== Arabidopsis thaliana At1g52600 – Signal peptidase complex catalytic subunit SEC11 [AT1G52600] ==

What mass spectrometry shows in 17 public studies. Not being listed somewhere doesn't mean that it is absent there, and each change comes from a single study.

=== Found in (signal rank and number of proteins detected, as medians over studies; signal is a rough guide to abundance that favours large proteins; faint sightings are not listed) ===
- seed | #1100 of 7800 (1 study)
- cultured cells | #950 of 4700 (2 studies, 920 to 990)
- root | #1400 of 7100 (4 studies, 610 to 1900)
- shoot | #1600 of 6100 (2 studies, 1000 to 2200)
- seedling | #1900 of 5400 (5 studies, 1000 to 3000)
- whole plant | #2600 of 6500 (3 studies, 2600 to 4000)
- cell suspension culture | #2400 of 4800 (1 study)
- leaf | #3000 of 4300 (1 study)

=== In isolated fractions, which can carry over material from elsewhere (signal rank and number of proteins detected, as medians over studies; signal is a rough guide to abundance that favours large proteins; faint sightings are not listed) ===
- seed, polysomes | #490 of 5300 (1 study)
- seed, monosomes | #1600 of 6300 (1 study)

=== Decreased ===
- seeds of Arabidopsis thaliana accession Cvi-0 vs seeds of Arabidopsis thaliana accession Col-0 | Cvi-0 vs Col-0, imbibed seeds, polysomal fraction | 2x (n=3)
- Arabidopsis thaliana Col-0 plants | carbon starvation vs control with carbon | 3.1x (n=4)
- Arabidopsis thaliana plants | carbon starvation vs control with carbon, in atg7 knockout | 2.6x (n=4)
- Arabidopsis thaliana plants | nitrogen starvation vs control with nitrogen, in atg7 knockout | 2.7x (n=4)